# Quinone oxidoreductase (CRYZ) in Sus scrofa

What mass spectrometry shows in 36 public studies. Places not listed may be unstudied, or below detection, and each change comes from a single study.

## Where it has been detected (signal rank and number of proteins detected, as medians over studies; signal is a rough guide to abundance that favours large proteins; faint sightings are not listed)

* pancreas | #76 of 6500 (2 studies, 64 to 87)
* kidney | #55 of 3300 (1 study)
* liver | #140 of 3700 (2 studies, 130 to 140)
* jejunum | #510 of 3500 (1 study)
* stomach pylorus | #520 of 3000 (1 study)
* lung lower lobe | #600 of 3200 (1 study)
* duodenum | #640 of 3500 (1 study)
* cerebral cortex | #770 of 4600 (1 study)
* lung | #790 of 4600 (1 study)
* skeletal muscle | #640 of 3000 (1 study)
* sperm | #490 of 1700 (1 study)
* left atrium | #880 of 5200 (1 study)
* retina | #300 of 610 (1 study)
* lung upper lobe | #670 of 2900 (1 study)
* pituitary gland | #1000 of 6400 (1 study)
* ileum | #740 of 3300 (1 study)
* lung | #900 of 4200 (2 studies, 770 to 1000)
* caudate nucleus | #990 of 5100 (1 study)
* glomerulus | #540 of 1400 (1 study)
* right ventricle | #1100 of 5000 (1 study)
* fermented sausage (Sus scrofa with Lactococcus lactis) | #660 of 1900 (1 study)
* distal colon | #870 of 3200 (1 study)
* longissimus dorsi muscle | #1100 of 5100 (1 study)
* sperm | #630 of 1500 (2 studies, 560 to 700)
* right atrium | #1200 of 5200 (1 study)
* heart left ventricle | #990 of 3500 (1 study)
* left ventricle | #1300 of 5000 (1 study)
* stomach fundus | #970 of 2400 (1 study)
* oocytes | #830 of 1700 (1 study)
* cecum | #1400 of 3500 (1 study)
* pancreatic ductal organoids | #2300 of 8300 (1 study)
* heart | #1200 of 2400 (1 study)
* endometrium | #2000 of 5100 (1 study)
* proximal colon | #1800 of 3500 (1 study)
* anterior pituitary cells | #3200 of 6400 (1 study)
* granulosa cells | #2700 of 4300 (1 study)

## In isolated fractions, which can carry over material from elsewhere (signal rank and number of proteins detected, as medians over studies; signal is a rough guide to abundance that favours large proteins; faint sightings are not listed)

* kidney, cytosol | #29 of 1600 (1 study)
* liver, cytosol | #40 of 1300 (1 study)
* liver, microsomes | #280 of 1800 (1 study)
* seminal plasma, extracellular vesicles | #260 of 1500 (4 studies, 250 to 460)
* gastric parietal cells, tubulovesicles | #360 of 2400 (1 study)
* liver, microsomes | #360 of 1600 (1 study)
* gastric parietal cells, stimulation-associated vesicles | #450 of 2400 (1 study)

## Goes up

* 6 months vs 0 months old, large-body Lijiang pigs, in longissimus dorsi muscle of large-body Lijiang pigs: 2.7× (n=3)
* 6 months vs 0 months old, small-body Lijiang pigs, in longissimus dorsi muscle of small-body Lijiang pigs: 2.7× (n=3)

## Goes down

* postnatal day 7 vs adult, in liver microsomes of Göttingen minipigs: 1.7× (n=4)
* postnatal day 3 vs adult, in liver microsomes of Göttingen minipigs: 2× (n=4)
* postnatal day 1 vs adult, in liver microsomes of Göttingen minipigs: 1.9× (n=4)
* Duchenne muscular dystrophy model (DMD exon 52 deletion) vs wild type, in skeletal muscle (tibialis cranialis) of 3.5-month-old pigs: 2.8× (n=3)